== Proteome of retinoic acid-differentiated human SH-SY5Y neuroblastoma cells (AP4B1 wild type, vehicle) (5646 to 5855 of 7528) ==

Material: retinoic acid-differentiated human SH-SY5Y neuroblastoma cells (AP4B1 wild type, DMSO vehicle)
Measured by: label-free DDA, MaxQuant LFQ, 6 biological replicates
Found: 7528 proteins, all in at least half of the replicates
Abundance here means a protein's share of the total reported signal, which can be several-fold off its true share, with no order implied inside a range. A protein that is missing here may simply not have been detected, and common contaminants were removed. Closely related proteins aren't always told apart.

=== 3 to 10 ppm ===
ABCB11 (Bile salt export pump) [O95342]
AGAP1 (Arf-GAP with GTPase, ANK repeat and PH domain-containing protein 1) [Q9UPQ3]
ALKBH8 (tRNA (carboxymethyluridine(34)-5-O)-methyltransferase ALKBH8) [Q96BT7]
AMDHD2 (N-acetylglucosamine-6-phosphate deacetylase) [Q9Y303]
AMZ2 (Archaemetzincin-2) [Q86W34]
ARHGAP21 (Rho GTPase-activating protein 21) [Q5T5U3]
ARHGAP32 (Rho GTPase-activating protein 32) [A7KAX9]
BAG4 (BAG family molecular chaperone regulator 4) [O95429]
BCOR (BCL-6 corepressor) [Q6W2J9]
BLOC1S3 (Biogenesis of lysosome-related organelles complex 1 subunit 3) [Q6QNY0]
BOD1 (Biorientation of chromosomes in cell division protein 1) [Q96IK1]
BRF1 (Transcription factor IIIB 90 kDa subunit) [Q92994]
CBR4 (3-oxoacyl-[acyl-carrier-protein] reductase) [Q8N4T8]
CCDC134 (Coiled-coil domain-containing protein 134) [Q9H6E4]
CCDC71 (Coiled-coil domain-containing protein 71) [Q8IV32]
CCNB2 (G2/mitotic-specific cyclin-B2) [O95067]
CD58 (Lymphocyte function-associated antigen 3) [P19256]
CDC42EP4 (Cdc42 effector protein 4) [Q9H3Q1]
CDCA8 (Borealin) [Q53HL2]
CDKAL1 (Threonylcarbamoyladenosine tRNA methylthiotransferase) [Q5VV42]
CEP112 (Centrosomal protein of 112 kDa) [Q8N8E3]
CEP78 (Centrosomal protein of 78 kDa) [Q5JTW2]
CFAP418 (Cilia- and flagella-associated protein 418) [Q96NL8]
CHEK1 (Serine/threonine-protein kinase Chk1) [O14757]
COCH (Cochlin) [O43405]
COQ3 (Ubiquinone biosynthesis O-methyltransferase, mitochondrial) [Q9NZJ6]
COQ6 (Ubiquinone biosynthesis monooxygenase COQ6, mitochondrial) [Q9Y2Z9]
COQ7 (NADPH-dependent 3-demethoxyubiquinone 3-hydroxylase, mitochondrial) [Q99807]
CPXM1 (Probable carboxypeptidase X1) [Q96SM3]
CRIPT (Cysteine-rich PDZ-binding protein) [Q9P021]
CTH (Cystathionine gamma-lyase) [P32929]
CTIF (CBP80/20-dependent translation initiation factor) [O43310]
DAGLB (Diacylglycerol lipase-beta) [Q8NCG7]
DCP2 (m7GpppN-mRNA hydrolase) [Q8IU60]
DERPC (Decreased expression in renal and prostate cancer protein) [P0CG12]
DESI2 (Deubiquitinase DESI2) [Q9BSY9]
DHX32 (Putative pre-mRNA-splicing factor ATP-dependent RNA helicase DHX32) [Q7L7V1]
DIP2C (Disco-interacting protein 2 homolog C) [Q9Y2E4]
DIRAS1 (GTP-binding protein Di-Ras1) [O95057]
DMAC2L (ATP synthase subunit s, mitochondrial) [Q99766]
DNAJC1 (DnaJ homolog subfamily C member 1) [Q96KC8]
DNM3 (Dynamin-3) [Q9UQ16]
DPH2 (2-(3-amino-3-carboxypropyl)histidine synthase subunit 2) [Q9BQC3]
DPY19L3 (Protein C-mannosyl-transferase DPY19L3) [Q6ZPD9]
DSP (Desmoplakin) [P15924]
DYM (Dymeclin) [Q7RTS9]
EDNRA (Endothelin-1 receptor) [P25101]
EIF2AK4 (eIF-2-alpha kinase GCN2) [Q9P2K8]
EIF5A2 (Eukaryotic translation initiation factor 5A-2) [Q9GZV4]
ENDOD1 (Endonuclease domain-containing 1 protein) [O94919]
EOGT (EGF domain-specific O-linked N-acetylglucosamine transferase) [Q5NDL2]
EPC1 (Enhancer of polycomb homolog 1) [Q9H2F5]
ERCC4 (DNA repair endonuclease XPF) [Q92889]
FAM133B/FAM133A (Protein FAM133B) [Q5BKY9]
FAM210B (Protein FAM210B, mitochondrial) [Q96KR6]
FDX2 (Ferredoxin-2, mitochondrial) [Q6P4F2]
FHL2 (Four and a half LIM domains protein 2) [Q14192]
FMNL3 (Formin-like protein 3) [Q8IVF7]
FOXJ3 (Forkhead box protein J3) [Q9UPW0]
FRMD5 (FERM domain-containing protein 5) [Q7Z6J6]
FSTL1 (Follistatin-related protein 1) [Q12841]
GALNT6 (Polypeptide N-acetylgalactosaminyltransferase 6) [Q8NCL4]
GATAD1 (GATA zinc finger domain-containing protein 1) [Q8WUU5]
GDE1 (Glycerophosphodiester phosphodiesterase 1) [Q9NZC3]
GIPC2 (PDZ domain-containing protein GIPC2) [Q8TF65]
GLMP (Glycosylated lysosomal membrane protein) [Q8WWB7]
GRK5 (G protein-coupled receptor kinase 5) [P34947]
GRPEL2 (GrpE protein homolog 2, mitochondrial) [Q8TAA5]
GSTT1 (Glutathione S-transferase theta-1) [P30711]
HECTD3 (E3 ubiquitin-protein ligase HECTD3) [Q5T447]
HIC1 (Hypermethylated in cancer 1 protein) [Q14526]
HMG20B (SWI/SNF-related matrix-associated actin-dependent regulator of chromatin subfamily E member 1-related) [Q9P0W2]
HMGCR (3-hydroxy-3-methylglutaryl-coenzyme A reductase) [P04035]
HOOK1 (Protein Hook homolog 1) [Q9UJC3]
INPP5A (Inositol polyphosphate-5-phosphatase A) [Q14642]
ITM2C (Integral membrane protein 2C) [Q9NQX7]
ITPR2 (Inositol 1,4,5-trisphosphate-gated calcium channel ITPR2) [Q14571]
JAK1 (Tyrosine-protein kinase JAK1) [P23458]
JAM2 (Junctional adhesion molecule B) [P57087]
KANK2 (KN motif and ankyrin repeat domain-containing protein 2) [Q63ZY3]
KCNQ2 (Potassium voltage-gated channel subfamily KQT member 2) [O43526]
KDM1B (Lysine-specific histone demethylase 2) [Q8NB78]
KDM6A (Lysine-specific demethylase 6A) [O15550]
KIAA0930 (Uncharacterized protein KIAA0930) [Q6ICG6]
KIF13A (Kinesin-like protein KIF13A) [Q9H1H9]
KIF14 (Kinesin-like protein KIF14) [Q15058]
KIF20A (Kinesin-like protein KIF20A) [O95235]
KIF22 (Kinesin-like protein KIF22) [Q14807]
KLHL7 (Kelch-like protein 7) [Q8IXQ5]
LIN54 (Protein lin-54 homolog) [Q6MZP7]
LPCAT4 (Lysophospholipid acyltransferase LPCAT4) [Q643R3]
MAGEA3 (Melanoma-associated antigen 3) [P43357]
MAGED4 (Melanoma-associated antigen D4) [Q96JG8]
MAP7D2 (MAP7 domain-containing protein 2) [Q96T17]
MAPK10 (Mitogen-activated protein kinase 10) [P53779]
MED23 (Mediator of RNA polymerase II transcription subunit 23) [Q9ULK4]
MED25 (Mediator of RNA polymerase II transcription subunit 25) [Q71SY5]
MEGF8 (Multiple epidermal growth factor-like domains protein 8) [Q7Z7M0]
MID1 (E3 ubiquitin-protein ligase Midline-1) [O15344]
MIDEAS (Mitotic deacetylase-associated SANT domain protein) [Q6PJG2]
MMP15 (Matrix metalloproteinase-15) [P51511]
MOB3A (MOB kinase activator 3A) [Q96BX8]
MSMO1 (Methylsterol monooxygenase 1) [Q15800]
MTARC2 (Mitochondrial amidoxime reducing component 2) [Q969Z3]
MTFP1 (Mitochondrial fission process protein 1) [Q9UDX5]
NADSYN1 (Glutamine-dependent NAD(+) synthetase) [Q6IA69]
NANOS1 (Nanos homolog 1) [Q8WY41]
NAV2 (Neuron navigator 2) [Q8IVL1]
NCKAP5L (Nck-associated protein 5-like) [Q9HCH0]
NCKIPSD (NCK-interacting protein with SH3 domain) [Q9NZQ3]
NEDD4 (E3 ubiquitin-protein ligase NEDD4) [P46934]
NEK7 (Serine/threonine-protein kinase Nek7) [Q8TDX7]
NHERF2 (Na(+)/H(+) exchange regulatory cofactor NHE-RF2) [Q15599]
NMNAT1 (Nicotinamide/nicotinic acid mononucleotide adenylyltransferase 1) [Q9HAN9]
NOM1 (Nucleolar MIF4G domain-containing protein 1) [Q5C9Z4]
NSMCE2 (E3 SUMO-protein ligase NSE2) [Q96MF7]
NTHL1 (Endonuclease III-like protein 1) [P78549]
NUBPL (Iron-sulfur cluster transfer protein NUBPL) [Q8TB37]
NUMB (Protein numb homolog) [P49757]
P3H3 (Prolyl 3-hydroxylase 3) [Q8IVL6]
PCDHGB7 (Protocadherin gamma-B7) [Q9Y5F8]
PDZD8 (PDZ domain-containing protein 8) [Q8NEN9]
PGBD5 (PiggyBac transposable element-derived protein 5) [Q8N414]
PGGT1B (Geranylgeranyl transferase type-1 subunit beta) [P53609]
PIGG (GPI ethanolamine phosphate transferase 2, catalytic subunit) [Q5H8A4]
PLEKHA8/PLEKHA8P1 (Pleckstrin homology domain-containing family A member 8) [Q96JA3]
PLSCR3 (Phospholipid scramblase 3) [Q9NRY6]
POLR2M (DNA-directed RNA polymerase II subunit GRINL1A) [P0CAP2]
POMGNT1 (Protein O-linked-mannose beta-1,2-N-acetylglucosaminyltransferase 1) [Q8WZA1]
POP5 (Ribonuclease P/MRP protein subunit POP5) [Q969H6]
POP7 (Ribonuclease P protein subunit p20) [O75817]
PPFIBP1 (Liprin-beta-1) [Q86W92]
PPP1R3D (Protein phosphatase 1 regulatory subunit 3D) [O95685]
PRKD3 (Serine/threonine-protein kinase D3) [O94806]
PRMT2 (Protein arginine N-methyltransferase 2) [P55345]
PRXL2B (Prostamide/prostaglandin F synthase) [Q8TBF2]
PTAR1 (Protein prenyltransferase alpha subunit repeat-containing protein 1) [Q7Z6K3]
RAB28 (Ras-related protein Rab-28) [P51157]
RAD1 (Cell cycle checkpoint protein RAD1) [O60671]
RAD54L2 (Helicase ARIP4) [Q9Y4B4]
RALGAPA2 (Ral GTPase-activating protein subunit alpha-2) [Q2PPJ7]
RAP2A (Ras-related protein Rap-2a) [P10114]
RECQL5 (ATP-dependent DNA helicase Q5) [O94762]
RETREG2 (Reticulophagy regulator 2) [Q8NC44]
RMI2 (RecQ-mediated genome instability protein 2) [Q96E14]
RNF185 (E3 ubiquitin-protein ligase RNF185) [Q96GF1]
RNF34 (E3 ubiquitin-protein ligase RNF34) [Q969K3]
ROR2 (Tyrosine-protein kinase transmembrane receptor ROR2) [Q01974]
RRP36 (Ribosomal RNA processing protein 36 homolog) [Q96EU6]
SBF2 (Myotubularin-related protein 13) [Q86WG5]
SCAP (Sterol regulatory element-binding protein cleavage-activating protein) [Q12770]
SELENOK (Selenoprotein K) [Q9Y6D0]
SEMA4C (Semaphorin-4C) [Q9C0C4]
SEPTIN8 (Septin-8) [Q92599]
SETD2 (Histone-lysine N-methyltransferase SETD2) [Q9BYW2]
SFT2D2 (Vesicle transport protein SFT2B) [O95562]
SH2B1 (SH2B adapter protein 1) [Q9NRF2]
SLC17A5 (Sialin) [Q9NRA2]
SLC20A1 (Sodium-dependent phosphate transporter 1) [Q8WUM9]
SLC2A13 (Proton myo-inositol cotransporter) [Q96QE2]
SLC31A1 (High affinity copper uptake protein 1) [O15431]
SLC44A1 (Choline transporter-like protein 1) [Q8WWI5]
SLC8A3 (Sodium/calcium exchanger 3) [P57103]
SNUPN (Snurportin-1) [O95149]
SORBS3 (Vinexin) [O60504]
SOWAHC (Ankyrin repeat domain-containing protein SOWAHC) [Q53LP3]
SPPL2A (Signal peptide peptidase-like 2A) [Q8TCT8]
STX3 (Syntaxin-3) [Q13277]
SUPT7L (STAGA complex 65 subunit gamma) [O94864]
TAF2 (Transcription initiation factor TFIID subunit 2) [Q6P1X5]
TAF5 (Transcription initiation factor TFIID subunit 5) [Q15542]
TAOK2 (Serine/threonine-protein kinase TAO2) [Q9UL54]
TBC1D22A (TBC1 domain family member 22A) [Q8WUA7]
TCF20 (Transcription factor 20) [Q9UGU0]
TFB1M (Dimethyladenosine transferase 1, mitochondrial) [Q8WVM0]
TMEM120A (Transmembrane protein 120A) [Q9BXJ8]
TMEM131 (Transmembrane protein 131) [Q92545]
TMEM50A (Transmembrane protein 50A) [O95807]
TMEM63B (Mechanosensitive cation channel TMEM63B) [Q5T3F8]
TMEM87A (Transmembrane protein 87A) [Q8NBN3]
TMTC4 (Protein O-mannosyl-transferase TMTC4) [Q5T4D3]
TNIP1 (TNFAIP3-interacting protein 1) [Q15025]
TRAM1 (Translocating chain-associated membrane protein 1) [Q15629]
TRAPPC10 (Trafficking protein particle complex subunit 10) [P48553]
TRIM26 (Tripartite motif-containing protein 26) [Q12899]
TRMT11 (tRNA (guanine(10)-N(2))-methyltransferase TRMT11) [Q7Z4G4]
TSC22D4 (TSC22 domain family protein 4) [Q9Y3Q8]
TST (Thiosulfate sulfurtransferase) [Q16762]
TTC21B (Tetratricopeptide repeat protein 21B) [Q7Z4L5]
TTI2 (TELO2-interacting protein 2) [Q6NXR4]
TUSC3 (Dolichyl-diphosphooligosaccharide--protein glycosyltransferase subunit TUSC3) [Q13454]
UBP1 (Upstream-binding protein 1) [Q9NZI7]
URGCP (Up-regulator of cell proliferation) [Q8TCY9]
USP16 (Ubiquitin carboxyl-terminal hydrolase 16) [Q9Y5T5]
VANGL1 (Vang-like protein 1) [Q8TAA9]
VIP (VIP peptides) [P01282]
VPS13B (Intermembrane lipid transfer protein VPS13B) [Q7Z7G8]
WDR54 (WD repeat-containing protein 54) [Q9H977]
WDR55 (WD repeat-containing protein 55) [Q9H6Y2]
WRAP53 (Telomerase Cajal body protein 1) [Q9BUR4]
XPNPEP3 (Xaa-Pro aminopeptidase 3) [Q9NQH7]
YBEY (Endoribonuclease YbeY) [P58557]
ZBED6 (Zinc finger BED domain-containing protein 6) [P86452]
ZBTB14 (Zinc finger and BTB domain-containing protein 14) [O43829]
ZDHHC5 (Palmitoyltransferase ZDHHC5) [Q9C0B5]
ZDHHC6 (Palmitoyltransferase ZDHHC6) [Q9H6R6]
ZFHX4 (Zinc finger homeobox protein 4) [Q86UP3]
ZNF12 (Zinc finger protein 12) [P17014]
ZNHIT6 (Box C/D snoRNA protein 1) [Q9NWK9]
ZWINT (Outer kinetochore KNL1 complex subunit ZWINT) [O95229]